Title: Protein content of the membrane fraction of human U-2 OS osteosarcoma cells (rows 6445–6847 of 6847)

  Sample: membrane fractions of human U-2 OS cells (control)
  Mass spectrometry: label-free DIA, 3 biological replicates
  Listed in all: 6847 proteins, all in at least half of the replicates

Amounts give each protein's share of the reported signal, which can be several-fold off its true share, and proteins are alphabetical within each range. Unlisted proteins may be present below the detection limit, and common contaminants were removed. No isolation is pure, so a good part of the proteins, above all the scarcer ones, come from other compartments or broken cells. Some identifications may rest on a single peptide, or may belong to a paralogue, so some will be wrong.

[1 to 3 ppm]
  ABI3BP, Target of Nesh-SH3: usual location: secreted
  ACKR3, Atypical chemokine receptor 3: usual location: cell membrane and early endosome
  ADCY6, Adenylate cyclase type 6: usual location: cell membrane and cell projection
  ADGRL1, Adhesion G protein-coupled receptor L1: usual location: cell membrane and cell projection
  ADH1B, All-trans-retinol dehydrogenase [NAD(+)] ADH1B: usual location: cytoplasm
  ADORA2A, Adenosine receptor A2a: usual location: cell membrane
  AGFG2, Arf-GAP domain and FG repeat-containing protein 2
  AGRP, Agouti-related protein: usual location: secreted and Golgi
  ALG1L2, Putative glycosyltransferase ALG1L2
  ANKRD16, Ankyrin repeat domain-containing protein 16: usual location: cytoplasm and nucleus
  ANKRD54, Ankyrin repeat domain-containing protein 54: usual location: nucleus and cytoplasm
  ANKRD7, Ankyrin repeat domain-containing protein 7
  ANXA8L1, Annexin A8-like protein 1
  APTX, Aprataxin: usual location: nucleus and nucleoplasm
  ARGFX, Arginine-fifty homeobox: usual location: nucleus
  ARMCX5, Armadillo repeat-containing X-linked protein 5
  ARMCX6, Protein ARMCX6: usual location: mitochondrion
  ASPA, Aspartoacylase: usual location: cytoplasm and nucleus
  ATOH8, Transcription factor ATOH8: usual location: nucleus and cytoplasm
  ATP6V1G3, V-type proton ATPase subunit G 3
  B3GNT2, N-acetyllactosaminide beta-1,3-N-acetylglucosaminyltransferase 2: usual location: Golgi
  BACE2, Beta-secretase 2: usual location: cell membrane and Golgi
  BARGIN, Bargin: usual location: cell membrane and cytoplasm
  BCL7B, B-cell CLL/lymphoma 7 protein family member B
  BICDL2, BICD family-like cargo adapter 2
  BLOC1S2, Biogenesis of lysosome-related organelles complex 1 subunit 2: usual location: cytoplasm and cytoskeleton
  BRD2, Bromodomain-containing protein 2: usual location: nucleus and chromosome
  C13orf42, Uncharacterized protein C13orf42
  C1orf50, Uncharacterized protein C1orf50
  C20orf203, Uncharacterized protein C20orf203: usual location: cytoplasm
  C8orf33, UPF0488 protein C8orf33
  CA12, Carbonic anhydrase 12: usual location: membrane and cell membrane
  CATSPERZ, Cation channel sperm-associated auxiliary subunit zeta: usual location: cell projection and cilium
  CBX2, Chromobox protein homolog 2: usual location: nucleus and chromosome
  CCBE1, Collagen and calcium-binding EGF domain-containing protein 1: usual location: secreted
  CDC14A, Dual specificity protein phosphatase CDC14A: usual location: nucleus and cytoplasm
  CDH22, Cadherin-22: usual location: cell membrane
  CDIP1, Cell death-inducing p53-target protein 1: usual location: late endosome membrane and lysosome
  CEP295NL, CEP295 N-terminal-like protein: usual location: cell projection and cilium
  CERT1, Ceramide transfer protein: usual location: cytoplasm and Golgi
  CFAP298, Cilia- and flagella-associated protein 298: usual location: cytoplasm and cytoskeleton
  CHIC2, Cysteine-rich hydrophobic domain-containing protein 2: usual location: cell membrane and cytoplasmic vesicle
  CHPT1, Cholinephosphotransferase 1: usual location: Golgi
  CISD3, CDGSH iron-sulfur domain-containing protein 3, mitochondrial: usual location: mitochondrion
  CLIC6, Chloride intracellular channel protein 6: usual location: cytoplasm and cell membrane
  CLSPN, Claspin: usual location: nucleus
  CNTF, Ciliary neurotrophic factor: usual location: cytoplasm
  COA5, Cytochrome c oxidase assembly factor 5
  CPN2, Carboxypeptidase N subunit 2: usual location: secreted
  CRYZL1, Quinone oxidoreductase-like protein 1: usual location: early endosome
  CSRP3, Cysteine and glycine-rich protein 3: usual location: nucleus and cytoplasm
  CXXC1, CXXC-type zinc finger protein 1: usual location: nucleus
  CYP1A2, Cytochrome P450 1A2: usual location: endoplasmic reticulum and microsome membrane
  CYTH2, Cytohesin-2: usual location: cell membrane and cytoplasm
  DCTPP1, dCTP pyrophosphatase 1: usual location: mitochondrion and nucleus
  DES, Desmin: usual location: cytoplasm and myofibril
  DFFB, DNA fragmentation factor subunit beta: usual location: cytoplasm and nucleus
  DIS3L2, DIS3-like exonuclease 2: usual location: cytoplasm and p-body
  DNAJB9, DnaJ homolog subfamily B member 9: usual location: endoplasmic reticulum
  DUX4L2/DUX4L3/DUX4L4/…, Double homeobox protein 4-like protein 2: usual location: nucleus
  ELF1, ETS-related transcription factor Elf-1: usual location: nucleus
  ESRRG, Estrogen-related receptor gamma: usual location: nucleus
  FAM168A, Protein FAM168A
  FAM193B, Protein FAM193B: usual location: cytoplasm and nucleus
  FHL3, Four and a half LIM domains protein 3: usual location: nucleus and cytoplasm
  FOXD3, Forkhead box protein D3: usual location: nucleus
  FOXJ3, Forkhead box protein J3: usual location: nucleus
  FSCB, Fibrous sheath CABYR-binding protein: usual location: cell projection and cilium
  FST, Follistatin: usual location: secreted and nucleus
  FTSJ1, tRNA (cytidine(32)/guanosine(34)-2'-O)-methyltransferase: usual location: cytoplasm and nucleus
  GARIN1B, Golgi-associated RAB2 interactor protein 1B: usual location: Golgi
  GBP4, Guanylate-binding protein 4: usual location: Golgi and cytoplasm
  GINS2, DNA replication complex GINS protein PSF2: usual location: nucleus and chromosome
  GMDS, GDP-mannose 4,6 dehydratase
  GPR137C, Integral membrane protein GPR137C: usual location: lysosome
  GPR174, Probable G-protein coupled receptor 174: usual location: cell membrane
  GRAMD4, GRAM domain-containing protein 4: usual location: mitochondrion and endoplasmic reticulum
  GRK6, G protein-coupled receptor kinase 6: usual location: membrane
  HECTD3, E3 ubiquitin-protein ligase HECTD3: usual location: cytoplasm and perinuclear region
  HEXD, Hexosaminidase D: usual location: cytoplasm and nucleus
  HSF4, Heat shock factor protein 4: usual location: nucleus
  HYAL2, Hyaluronidase-2: usual location: cell membrane
  IFNGR1, Interferon gamma receptor 1: usual location: cell membrane
  INKA1, PAK4-inhibitor INKA1: usual location: nucleus and cytoplasm
  ITGBL1, Integrin beta-like protein 1: usual location: secreted
  KCNN2, Small conductance calcium-activated potassium channel protein 2: usual location: membrane and cytoplasm
  KCNT1, Potassium channel subfamily T member 1: usual location: cell membrane
  KIF7, Kinesin-like protein KIF7: usual location: cell projection and cilium
  KNSTRN, Small kinetochore-associated protein: usual location: nucleus and chromosome
  LAT, Linker for activation of T-cells family member 1: usual location: cell membrane
  LSP1, Lymphocyte-specific protein 1: usual location: cell membrane
  LY6G6D, Lymphocyte antigen 6 complex locus protein G6d: usual location: cell membrane and cell projection
  LYPD4, Ly6/PLAUR domain-containing protein 4: usual location: cell membrane
  LYZ, Lysozyme C: usual location: secreted
  MACIR, Macrophage immunometabolism regulator: usual location: cytoplasm and cell projection
  MAPK8IP3, C-Jun-amino-terminal kinase-interacting protein 3: usual location: cytoplasm and Golgi
  MAPK9, Mitogen-activated protein kinase 9: usual location: cytoplasm and nucleus
  MAPKAPK2, MAP kinase-activated protein kinase 2: usual location: cytoplasm and nucleus
  MATN4, Matrilin-4: usual location: secreted
  MCOLN1, Mucolipin-1: usual location: late endosome membrane and lysosome
  METTL16, RNA N(6)-adenosine-methyltransferase METTL16: usual location: nucleus and cytoplasm
  MIOS, GATOR2 complex protein MIOS: usual location: lysosome
  MMS22L, Protein MMS22-like: usual location: nucleus and chromosome
  MPPE1, Metallophosphoesterase 1: usual location: endoplasmic reticulum
  MRTFA, Myocardin-related transcription factor A: usual location: cytoplasm and nucleus
  MST1L, Putative macrophage stimulating 1-like protein: usual location: secreted
  MT2A/MT1G/MT1X, Metallothionein-2
  NALF1, NALCN channel auxiliary factor 1: usual location: cell membrane
  NDUFAF8, NADH dehydrogenase [ubiquinone] 1 alpha subcomplex assembly factor 8: usual location: mitochondrion
  NOL4L, Nucleolar protein 4-like
  NOMO1, BOS complex subunit NOMO1: usual location: endoplasmic reticulum
  ODF4, Outer dense fiber protein 4: usual location: membrane
  ONECUT3, One cut domain family member 3: usual location: nucleus
  OR1L3, Olfactory receptor 1L3: usual location: cell membrane
  OR4N2, Olfactory receptor 4N2: usual location: cell membrane
  OVOS1, Ovostatin homolog 1: usual location: secreted
  PAPLN, Papilin: usual location: secreted
  PCDHGA9, Protocadherin gamma-A9: usual location: cell membrane
  PHTF1, Protein PHTF1: usual location: endoplasmic reticulum and Golgi
  PI4K2B, Phosphatidylinositol 4-kinase type 2-beta: usual location: cytoplasm and cytosol
  PIGL, N-acetylglucosaminyl-phosphatidylinositol de-N-acetylase: usual location: endoplasmic reticulum
  PIK3IP1, Phosphoinositide-3-kinase-interacting protein 1: usual location: cell membrane
  PIMREG, Protein PIMREG: usual location: nucleus and nucleolus
  PKDCC, Extracellular tyrosine-protein kinase PKDCC: usual location: secreted and Golgi
  PM20D1, N-fatty-acyl-amino acid synthase/hydrolase PM20D1: usual location: secreted
  POM121C, Nuclear envelope pore membrane protein POM 121C: usual location: nucleus and nuclear pore complex
  PRIMPOL, DNA-directed primase/polymerase protein: usual location: nucleus and mitochondrion
  PRRC2B, Protein PRRC2B
  PYCR3, Pyrroline-5-carboxylate reductase 3: usual location: cytoplasm
  RAD1, Cell cycle checkpoint protein RAD1: usual location: nucleus
  RAD9A, Cell cycle checkpoint control protein RAD9A: usual location: nucleus
  RALBP1, RalA-binding protein 1: usual location: cell membrane and cytoplasm
  RBMX2, RNA-binding motif protein, X-linked 2: usual location: nucleus
  REST, RE1-silencing transcription factor: usual location: nucleus and cytoplasm
  RHBDD3, Rhomboid domain-containing protein 3: usual location: membrane
  RHCG, Ammonium transporter Rh type C: usual location: cell membrane and apical cell membrane
  RILP, Rab-interacting lysosomal protein: usual location: late endosome membrane and lysosome
  RIMKLB, Beta-citrylglutamate synthase B: usual location: cytoplasm
  RNF26, E3 ubiquitin-protein ligase RNF26: usual location: endoplasmic reticulum
  RNF34, E3 ubiquitin-protein ligase RNF34: usual location: cell membrane and endomembrane system
  RPS10P5, Putative ribosomal protein eS10-like
  S100A8, Protein S100-A8: usual location: secreted and cytoplasm
  SCGB1D2, Secretoglobin family 1D member 2: usual location: secreted
  SCN2B, Sodium channel regulatory subunit beta-2: usual location: cell membrane and cell projection
  SDR9C7, Short-chain dehydrogenase/reductase family 9C member 7: usual location: cytoplasm
  SELENOK, Selenoprotein K: usual location: endoplasmic reticulum and cell membrane
  SELENOP, Selenoprotein P: usual location: secreted
  SELP, P-selectin: usual location: cell membrane
  SEMA3F, Semaphorin-3F: usual location: secreted
  SERTAD2, SERTA domain-containing protein 2: usual location: nucleus and cytoplasm
  SEZ6L, Seizure 6-like protein: usual location: endoplasmic reticulum
  SKA2, Spindle and kinetochore-associated protein 2: usual location: cytoplasm and cytoskeleton
  SLC25A23, Mitochondrial adenyl nucleotide antiporter SLC25A23: usual location: mitochondrion
  SLC25A43, Solute carrier family 25 member 43: usual location: mitochondrion
  SLC30A9, Proton-coupled zinc antiporter SLC30A9, mitochondrial: usual location: mitochondrion and nucleus
  SLIT2, Slit homolog 2 protein: usual location: secreted
  SOCS3, Suppressor of cytokine signaling 3
  SOWAHC, Ankyrin repeat domain-containing protein SOWAHC
  SOX4, Transcription factor SOX-4: usual location: nucleus
  SRBD1, S1 RNA-binding domain-containing protein 1
  STMN4, Stathmin-4: usual location: Golgi and cell projection
  SYN1, Synapsin-1: usual location: synapse and Golgi
  SYN2, Synapsin-2: usual location: synapse
  TBC1D4, TBC1 domain family member 4: usual location: cytoplasm
  THBS3, Thrombospondin-3
  TMEM196, Transmembrane protein 196: usual location: cytoplasm and membrane
  TMEM25, Transmembrane protein 25: usual location: cell membrane and secreted
  TMEM39A, Transmembrane protein 39A: usual location: endoplasmic reticulum
  TNNC1, Troponin C, slow skeletal and cardiac muscles
  TRBV10-2, T cell receptor beta variable 10-2: usual location: cell membrane
  TRERF1, Transcriptional-regulating factor 1: usual location: nucleus
  TRIM2, Tripartite motif-containing protein 2: usual location: cytoplasm
  TRIM36, E3 ubiquitin-protein ligase TRIM36: usual location: cytoplasm and cytoplasmic vesicle
  UBOX5, RING finger protein 37: usual location: nucleus
  UBXN6, UBX domain-containing protein 6: usual location: cytoplasm and cytosol
  USP32, Ubiquitin carboxyl-terminal hydrolase 32: usual location: Golgi
  VWA2, von Willebrand factor A domain-containing protein 2: usual location: secreted
  WDR7, WD repeat-containing protein 7
  WNT7A, Protein Wnt-7a: usual location: secreted and extracellular space
  ZBTB17, Zinc finger and BTB domain-containing protein 17: usual location: nucleus
  ZC3H3, Zinc finger CCCH domain-containing protein 3: usual location: nucleus
  ZNF490, Zinc finger protein 490: usual location: nucleus
  ZNF569, Zinc finger protein 569: usual location: nucleus
  ZNF621, Zinc finger protein 621: usual location: nucleus
  ZNF813/ZNF765, Zinc finger protein 813: usual location: nucleus
  ZSCAN5C, Zinc finger and SCAN domain-containing protein 5C: usual location: nucleus

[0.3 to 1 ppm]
  A0A8I5QKY2, Uncharacterized protein
  ADAM33, Disintegrin and metalloproteinase domain-containing protein 33: usual location: membrane
  AKAP5, A-kinase anchor protein 5: usual location: postsynaptic recycling endosome membrane and cell projection
  ANKRD28, Serine/threonine-protein phosphatase 6 regulatory ankyrin repeat subunit A: usual location: nucleus and nucleoplasm
  APELA, Apelin receptor early endogenous ligand: usual location: secreted and extracellular space
  ARID5B, AT-rich interactive domain-containing protein 5B: usual location: nucleus
  ARNT, Aryl hydrocarbon receptor nuclear translocator: usual location: nucleus
  ARRB1, Beta-arrestin-1: usual location: cytoplasm and nucleus
  ARRB2, Beta-arrestin-2: usual location: cytoplasm and nucleus
  ATG4C, Cysteine protease ATG4C: usual location: cytoplasm
  ATP23, Mitochondrial inner membrane protease ATP23 homolog
  ATP5IF1, ATPase inhibitor, mitochondrial: usual location: mitochondrion
  BRS3, Bombesin receptor subtype-3: usual location: cell membrane
  BUD23, 18S rRNA (guanine-N(7))-methyltransferase: usual location: nucleus and nucleoplasm
  C12orf54, Uncharacterized protein C12orf54
  C19orf81, Putative uncharacterized protein C19orf81
  C2CD4C, C2 calcium-dependent domain-containing protein 4C
  C2orf81, Uncharacterized protein C2orf81
  C3orf18, Uncharacterized protein C3orf18: usual location: membrane
  CASC2, Protein CASC2, isoform 3
  CAVIN3, Caveolae-associated protein 3: usual location: cytoplasm and membrane
  CBX6, Chromobox protein homolog 6: usual location: nucleus and chromosome
  CCDC110, Coiled-coil domain-containing protein 110: usual location: nucleus
  CCDC62, Coiled-coil domain-containing protein 62: usual location: cytoplasm and nucleus
  CCDC91, Coiled-coil domain-containing protein 91: usual location: membrane and Golgi
  CD86, T-lymphocyte activation antigen CD86: usual location: cell membrane
  CDH12, Cadherin-12: usual location: cell membrane
  CDK10, Cyclin-dependent kinase 10: usual location: cytoplasm and cytoskeleton
  CERS3, Ceramide synthase 3: usual location: endoplasmic reticulum
  CFAP100, Cilia- and flagella-associated protein 100: usual location: cytoplasm and cytoskeleton
  CGRRF1, Cell growth regulator with RING finger domain protein 1: usual location: nucleus and endoplasmic reticulum
  CIMAP2, Ciliary microtubule-associated protein 2
  CNDP1, Beta-Ala-His dipeptidase: usual location: secreted
  CNIH1, Protein cornichon homolog 1: usual location: endoplasmic reticulum and Golgi
  CORT, Cortistatin: usual location: secreted
  CPPED1, Serine/threonine-protein phosphatase CPPED1: usual location: cytoplasm
  CSRNP2, Cysteine/serine-rich nuclear protein 2: usual location: nucleus
  CYP2G1P, Putative inactive cytochrome P450 2G1
  DAP, Death-associated protein 1
  DCPS, m7GpppX diphosphatase: usual location: cytoplasm and nucleus
  DENND2A, DENN domain-containing protein 2A: usual location: cytoplasm and cytoskeleton
  DMAP1, DNA methyltransferase 1-associated protein 1: usual location: nucleus and cytoplasm
  DTX2, Probable E3 ubiquitin-protein ligase DTX2: usual location: cytoplasm and nucleus
  EIPR1, EARP and GARP complex-interacting protein 1: usual location: Golgi
  ELK1, ETS domain-containing protein Elk-1: usual location: nucleus
  ESS2, Splicing factor ESS-2 homolog: usual location: nucleus
  F8A1, 40-kDa huntingtin-associated protein: usual location: cytoplasm and nucleus
  FABP6, Gastrotropin: usual location: cytoplasm and membrane
  FAM124B, Protein FAM124B: usual location: nucleus
  FAM86B2, Putative protein N-methyltransferase FAM86B2
  FIBCD1, Fibrinogen C domain-containing protein 1: usual location: membrane
  FLYWCH2, FLYWCH family member 2
  FOXP4, Forkhead box protein P4: usual location: nucleus
  FTCD, Formimidoyltransferase-cyclodeaminase: usual location: cytoplasm and cytosol
  G0S2, G0/G1 switch protein 2: usual location: mitochondrion
  GATA3, Trans-acting T-cell-specific transcription factor GATA-3: usual location: nucleus
  GGA1, ADP-ribosylation factor-binding protein GGA1: usual location: Golgi and endosome membrane
  GGT1, Glutathione hydrolase 1 proenzyme: usual location: cell membrane
  GLYATL1B, Putative glycine N-acyltransferase-like protein 1B
  GNG3, Guanine nucleotide-binding protein G(I)/G(S)/G(O) subunit gamma-3: usual location: cell membrane
  GPATCH8, G patch domain-containing protein 8
  GPR149, Probable G-protein coupled receptor 149: usual location: cell membrane
  HASPIN, Serine/threonine-protein kinase haspin: usual location: nucleus and chromosome
  HAUS1, HAUS augmin-like complex subunit 1: usual location: cytoplasm and cytoskeleton
  HES1, Transcription factor HES-1: usual location: nucleus
  HGF, Hepatocyte growth factor
  HIF3A, Hypoxia-inducible factor 3-alpha: usual location: nucleus and cytoplasm
  HLTF, Helicase-like transcription factor: usual location: cytoplasm and nucleus
  HMGN1, Non-histone chromosomal protein HMG-14: usual location: nucleus and cytoplasm
  HPS4, BLOC-3 complex member HPS4
  HTR3A, 5-hydroxytryptamine receptor 3A: usual location: postsynaptic cell membrane and cell membrane
  IGFBP5, Insulin-like growth factor-binding protein 5: usual location: secreted and cytoplasm
  IGLL1, Immunoglobulin lambda-like polypeptide 1: usual location: endoplasmic reticulum and secreted
  INTS12, Integrator complex subunit 12: usual location: nucleus
  JHY, Jhy protein homolog
  JKAMP, JNK1/MAPK8-associated membrane protein: usual location: endoplasmic reticulum
  KCNG2, Voltage-gated potassium channel regulatory subunit KCNG2: usual location: cell membrane
  KCNJ11, ATP-sensitive inward rectifier potassium channel 11: usual location: membrane
  KCTD10, BTB/POZ domain-containing adapter for CUL3-mediated RhoA degradation protein 3: usual location: nucleus
  KIRREL3, Kin of IRRE-like protein 3: usual location: cell membrane and secreted
  KLK3, Prostate-specific antigen: usual location: secreted
  LAD1, Ladinin-1: usual location: secreted and extracellular space
  LCOR, Ligand-dependent corepressor: usual location: nucleus
  LHCGR, Lutropin-choriogonadotropic hormone receptor: usual location: cell membrane
  LHX6, LIM/homeobox protein Lhx6: usual location: nucleus
  LINC00304, Putative uncharacterized protein encoded by LINC00304
  LINC03042, Uncharacterized protein LINC03042
  LRRC10B, Leucine-rich repeat-containing protein 10B
  LRRIQ3, Leucine-rich repeat and IQ domain-containing protein 3
  LSAMP, Limbic system-associated membrane protein: usual location: cell membrane
  LTV1, Protein LTV1 homolog: usual location: cytoplasm
  LYPD1, Ly6/PLAUR domain-containing protein 1: usual location: cell membrane
  LYRM1, LYR motif-containing protein 1: usual location: nucleus
  MAS1L, Mas-related G-protein coupled receptor MRG: usual location: cell membrane
  MBD4, Methyl-CpG-binding domain protein 4: usual location: nucleus
  MDK, Midkine: usual location: secreted
  MDP1, Magnesium-dependent phosphatase 1
  MED22, Mediator of RNA polymerase II transcription subunit 22: usual location: nucleus
  METTL2B, tRNA N(3)-cytidine methyltransferase METTL2B: usual location: cytoplasm
  MFSD8, Major facilitator superfamily domain-containing protein 8: usual location: endosome membrane and lysosome
  MNS1, Meiosis-specific nuclear structural protein 1: usual location: nucleus and cytoplasm
  MOK, MAPK/MAK/MRK overlapping kinase: usual location: cytoplasm and cell projection
  MSTO1, Protein misato homolog 1: usual location: mitochondrion and cytoplasm
  MTF2, Metal-response element-binding transcription factor 2: usual location: nucleus
  MYO9B, Unconventional myosin-IXb: usual location: cytoplasm and cell cortex
  MYOM3, Myomesin-3: usual location: cytoplasm and myofibril
  NCF1C, Putative neutrophil cytosol factor 1C: usual location: cytoplasm
  NCOA6, Nuclear receptor coactivator 6: usual location: nucleus
  NFRKB, Nuclear factor related to kappa-B-binding protein: usual location: nucleus
  NFYC, Nuclear transcription factor Y subunit gamma: usual location: nucleus
  NKAP, NF-kappa-B-activating protein: usual location: nucleus
  NPNT, Nephronectin: usual location: secreted and extracellular space
  NPY6R, Putative neuropeptide Y receptor type 6: usual location: membrane
  NR0B2, Nuclear receptor subfamily 0 group B member 2: usual location: nucleus and cytoplasm
  NRXN2, Neurexin-2: usual location: presynaptic cell membrane
  NUDCD2, NudC domain-containing protein 2: usual location: chromosome and centromere
  NUTM2B, NUT family member 2B
  OIP5, Protein Mis18-beta: usual location: nucleus and chromosome
  OR11H4, Olfactory receptor 11H4: usual location: cell membrane
  OR13G1, Olfactory receptor 13G1: usual location: cell membrane
  OR1F2P, Putative olfactory receptor 1F2: usual location: cell membrane
  PAG1, Phosphoprotein associated with glycosphingolipid-enriched microdomains 1: usual location: cell membrane
  PCGF6, Polycomb group RING finger protein 6: usual location: nucleus
  PCSK1N, ProSAAS: usual location: secreted and Golgi
  PELI2, E3 ubiquitin-protein ligase pellino homolog 2
  PEX1, Peroxisomal ATPase PEX1: usual location: cytoplasm and cytosol
  PHF8, Histone lysine demethylase PHF8: usual location: nucleus and nucleolus
  PLAT, Tissue-type plasminogen activator: usual location: secreted and extracellular space
  PLEKHF2, Pleckstrin homology domain-containing family F member 2: usual location: early endosome membrane and endoplasmic reticulum
  PLSCR1, Phospholipid scramblase 1: usual location: cell membrane and nucleus
  PMM1, Phosphomannomutase 1: usual location: cytoplasm
  PRDM7, Histone-lysine N-methyltransferase PRDM7: usual location: nucleus and chromosome
  PSMB10, Proteasome subunit beta type-10: usual location: cytoplasm and nucleus
  PSMG2, Proteasome assembly chaperone 2: usual location: nucleus
  PWWP3A, PWWP domain-containing DNA repair factor 3A: usual location: nucleus
  PYGO2, Pygopus homolog 2: usual location: nucleus
  RABEP2, Rab GTPase-binding effector protein 2: usual location: cytoplasm and early endosome
  RANBP9, Ran-binding protein 9: usual location: cytoplasm and nucleus
  RBM11, Splicing regulator RBM11: usual location: nucleus and nucleoplasm
  RBMXL3, RNA-binding motif protein, X-linked-like-3
  RFX1, MHC class II regulatory factor RFX1: usual location: nucleus
  RFX5, DNA-binding protein RFX5: usual location: nucleus
  RNF115, E3 ubiquitin-protein ligase RNF115: usual location: cytoplasm and nucleus
  RNPC3, RNA-binding region-containing protein 3: usual location: nucleus
  SAMD3, Sterile alpha motif domain-containing protein 3
  SECTM1, Secreted and transmembrane protein 1: usual location: cell membrane and secreted
  SELENBP1, Methanethiol oxidase: usual location: nucleus and cytoplasm
  SEMA6D, Semaphorin-6D: usual location: cell membrane and cytoplasm
  SGTB, Small glutamine-rich tetratricopeptide repeat-containing protein beta
  SIAE, Sialate O-acetylesterase: usual location: lysosome and cytoplasm
  SLC13A4, Solute carrier family 13 member 4: usual location: membrane
  SLC18A1, Chromaffin granule amine transporter: usual location: cytoplasmic vesicle and secretory vesicle membrane
  SLC22A4, Solute carrier family 22 member 4: usual location: apical cell membrane and basal cell membrane
  SLC6A8, Sodium- and chloride-dependent creatine transporter 1: usual location: cell membrane and apical cell membrane
  SNX15, Sorting nexin-15: usual location: cytoplasm and membrane
  SPINT1, Kunitz-type protease inhibitor 1: usual location: secreted and cytoplasm
  SPRED1, Sprouty-related, EVH1 domain-containing protein 1: usual location: cell membrane and membrane
  SPSB3, SPRY domain-containing SOCS box protein 3: usual location: nucleus
  SSBP3, Single-stranded DNA-binding protein 3: usual location: nucleus
  SSMEM1, Serine-rich single-pass membrane protein 1: usual location: membrane
  STEAP2, Metalloreductase STEAP2: usual location: endosome membrane and cell membrane
  STX2, Syntaxin-2: usual location: membrane
  SYT14, Synaptotagmin-14: usual location: membrane
  TATDN3, Deoxyribonuclease TATDN3: usual location: nucleus
  TBX2, T-box transcription factor TBX2: usual location: nucleus
  TCFL5, Transcription factor-like 5 protein: usual location: nucleus
  TIGD7, Tigger transposable element-derived protein 7: usual location: nucleus
  TMEM201, Transmembrane protein 201: usual location: nucleus and cytoplasm
  TNFAIP1, BTB/POZ domain-containing adapter for CUL3-mediated RhoA degradation protein 2: usual location: cytoplasm and nucleus
  TRIM38, E3 ubiquitin-protein ligase TRIM38: usual location: cytoplasm
  TSEN15, tRNA-splicing endonuclease subunit Sen15: usual location: nucleus and nucleolus
  UBE2F, NEDD8-conjugating enzyme UBE2F
  UMODL1, Uromodulin-like 1: usual location: cell membrane and cytoplasm
  UPK2, Uroplakin-2: usual location: cell membrane
  USP20, Ubiquitin carboxyl-terminal hydrolase 20: usual location: cytoplasm and endoplasmic reticulum
  USP45, Ubiquitin carboxyl-terminal hydrolase 45: usual location: photoreceptor inner segment and cytoplasm
  USP47, Ubiquitin carboxyl-terminal hydrolase 47: usual location: cytoplasm
  XAF1, XIAP-associated factor 1: usual location: cytoplasm and nucleus
  XIRP1, Xin actin-binding repeat-containing protein 1: usual location: cell junction and adherens junction
  XRN1, 5'-3' exoribonuclease 1: usual location: cytoplasm
  ZBTB21, Zinc finger and BTB domain-containing protein 21: usual location: nucleus
  ZC2HC1A, Zinc finger C2HC domain-containing protein 1A
  ZNF177, Zinc finger protein 177: usual location: nucleus
  ZNF257, Zinc finger protein 257: usual location: nucleus
  ZNF428, Zinc finger protein 428
  ZNF491, Zinc finger protein 491: usual location: nucleus
  ZNF555, Zinc finger protein 555: usual location: nucleus
  ZNF749, Zinc finger protein 749: usual location: nucleus
  ZNF91, Zinc finger protein 91: usual location: nucleus
  ZNF92, Zinc finger protein 92: usual location: nucleus

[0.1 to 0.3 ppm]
  C6orf132, Uncharacterized protein C6orf132
  CCDC200, Coiled-coil domain-containing protein 200
  CDX4, Homeobox protein CDX-4: usual location: nucleus
  CNR2, Cannabinoid receptor 2: usual location: cell membrane and cell projection
  DCTN5, Dynactin subunit 5: usual location: cytoplasm and cytoskeleton
  ELL, RNA polymerase II elongation factor ELL: usual location: nucleus and cajal body
  FOXN3, Forkhead box protein N3: usual location: nucleus
  GABRG2, Gamma-aminobutyric acid receptor subunit gamma-2: usual location: postsynaptic cell membrane and cell membrane
  GAP43, Neuromodulin: usual location: cell membrane and cell projection
  GGPS1, Geranylgeranyl pyrophosphate synthase: usual location: cytoplasm and perinuclear region
  GPC2, Glypican-2: usual location: cell membrane and secreted
  GRB10, Growth factor receptor-bound protein 10: usual location: cytoplasm
  GTF2A1L, TFIIA-alpha and beta-like factor: usual location: nucleus
  HCN3, Potassium/sodium hyperpolarization-activated cyclic nucleotide-gated channel 3: usual location: cell membrane
  KLF13, Krueppel-like factor 13: usual location: nucleus
  LHFPL7, LHFPL tetraspan subfamily member 7 protein: usual location: membrane
  LMBRD2, G-protein coupled receptor-associated protein LMBRD2: usual location: cell membrane
  MYL5, Myosin light chain 5
  PKIG, cAMP-dependent protein kinase inhibitor gamma
  PNKP, Bifunctional polynucleotide phosphatase/kinase: usual location: nucleus and chromosome
  PSTPIP2, Proline-serine-threonine phosphatase-interacting protein 2: usual location: cytoplasm and membrane
  RBPMS, RNA-binding protein with multiple splicing: usual location: nucleus and cytoplasm
  SLC46A2, Solute carrier family 46 member 2: usual location: endosome membrane and cell membrane
  ZNF772, Zinc finger protein 772: usual location: nucleus
  ZZEF1, Zinc finger ZZ-type and EF-hand domain-containing protein 1

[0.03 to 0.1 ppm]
  ARHGAP11A, Rho GTPase-activating protein 11A
  ZNF608, Zinc finger protein 608